NAPSA, Napsin-A, Homo sapiens

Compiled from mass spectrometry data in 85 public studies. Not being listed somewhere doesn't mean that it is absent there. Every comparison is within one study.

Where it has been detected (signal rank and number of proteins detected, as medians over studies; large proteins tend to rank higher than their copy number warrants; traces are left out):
  lung alveoli: #26 of 1700 (1 study)
  lung adenocarcinoma: #110 of 4800 (2 studies, 35 to 180)
  bronchoalveolar lavage fluid: #81 of 1800 (5 studies, 10 to 550)
  lung tumor: #280 of 4700 (5 studies, 130 to 1800)
  lung: #250 of 3200 (10 studies, middle half 130 to 580)
  H441 cells: #450 of 7600 (3 studies, 410 to 740)
  epithelium overlying fibroblastic foci: #290 of 2500 (1 study)
  thrombus: #290 of 2300 (1 study)
  urine: #240 of 900 (13 studies, middle half 150 to 260)
  mature scar: #300 of 1400 (1 study)
  alveolar type 2 epithelial cells: #580 of 2600 (1 study)
  metastatic tumor: #580 of 2100 (1 study)
  fibroblastic foci: #670 of 2000 (2 studies, 330 to 1000)
  sputum: #620 of 1400 (4 studies, 300 to 810)
  kidney: #980 of 3100 (8 studies, middle half 880 to 1200)
  honeycomb cyst airway: #1100 of 3500 (1 study)
  kidney cortex: #1300 of 4600 (2 studies, 680 to 1900)
  alveoli: #740 of 1400 (1 study)
  ovarian carcinoma: #1300 of 4400 (1 study)
  kidney tubulointerstitium: #1800 of 6800 (1 study)
  kidney tubules: #1800 of 5000 (1 study)
  amniotic fluid: #1100 of 1800 (1 study)
  NCI-H929 cells: #2400 of 8500 (1 study)
  induced regulatory T cells: #2300 of 3500 (1 study)
  cultured cancer cells: #5700 of 8300 (1 study)

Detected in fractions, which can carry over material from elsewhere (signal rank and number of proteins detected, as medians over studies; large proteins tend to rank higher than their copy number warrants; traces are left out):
  lung, extracellular vesicles: #49 of 1800 (1 study)
  lung, soluble fraction: #71 of 2300 (1 study)
  lung, insoluble fraction: #77 of 1400 (1 study)
  urine, extracellular vesicles: #78 of 1300 (10 studies, middle half 45 to 110)
  H3255 cells, culture medium: #97 of 840 (1 study)
  bronchoalveolar lavage fluid, depleted of abundant proteins: #280 of 1200 (2 studies, 190 to 380)
  kidney tubulointerstitium, cellular fraction: #390 of 2000 (1 study)
  P493-6 cells, membranes: #490 of 2700 (1 study)

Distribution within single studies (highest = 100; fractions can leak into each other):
  lung alveoli 100, mature scar 21, fibroblastic foci 14

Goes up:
  about 26 weeks vs about 20 weeks of gestation, in albumin-depleted amniotic fluid from pregnant women: 2.2-fold (n=7)
  about 31-33 weeks vs about 20 weeks of gestation, in albumin-depleted amniotic fluid from pregnant women: 3.8-fold (n=7)
  about 31-33 weeks vs about 26 weeks of gestation, in albumin-depleted amniotic fluid from pregnant women: 2.1-fold (n=7)
  term vs second trimester gestation, in extracellular vesicles isolated from human amniotic fluid: 100-fold (n=6)
  ELX/TEZ/IVA treatment vs baseline before treatment, in sputum of people with cystic fibrosis: 9-fold (n=23)

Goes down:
  gefitinib-resistant HCC827/GR vs parental HCC827, in human HCC827 lung adenocarcinoma cells: 7-fold (n=3)
  chromophobe renal cell carcinoma tumour vs adjacent healthy kidney tissue, in adjacent non-tumour kidney tissue from patients with chromophobe renal cell carcinoma: quantified only in healthy kidney (n=10)
  lung tumor vs normal tumor-adjacent tissue, in lung tissue of non-small cell lung cancer patients: 3.4-fold (n=25)
  squamous cell carcinoma vs adenocarcinoma, in early-stage non-small cell lung cancer tumours: 2.6-fold (n=32)
  large cell carcinoma vs adenocarcinoma, in early-stage non-small cell lung cancer tumours: 2.1-fold (n=22)
  large cell neuroendocrine carcinoma vs adenocarcinoma, in early-stage non-small cell lung cancer tumours: 2.7-fold (n=10)
  squamous cell carcinoma vs adenocarcinoma, in primary non-small cell lung tumours from patients: 13-fold (n=24)
  cisplatin-resistant vs cisplatin-sensitive, in human MDA-MB-231 triple-negative breast cancer cells: 2.6-fold (n=3)
  EZH2 inhibitor vs DMSO, in human OCI-Ly7 diffuse large B cell lymphoma cells: 1.8-fold (n=4)

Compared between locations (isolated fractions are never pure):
  epithelium overlying fibroblastic foci vs IPF alveoli, in laser-capture microdissected formalin-fixed lung tissue from humans: 1.5-fold higher (n=11)
  fibroblastic focus vs adjacent alveoli, in Homo sapiens: 6.7-fold lower (n=6)
  fibroblastic foci vs IPF alveoli, in laser-capture microdissected formalin-fixed lung tissue from humans: 2.8-fold lower (n=12)
  blood vessels vs alveoli, in laser-microdissected formalin-fixed paraffin-embedded lung sections from people with idiopathic pulmonary fibrosis: 6.1-fold lower (n=3)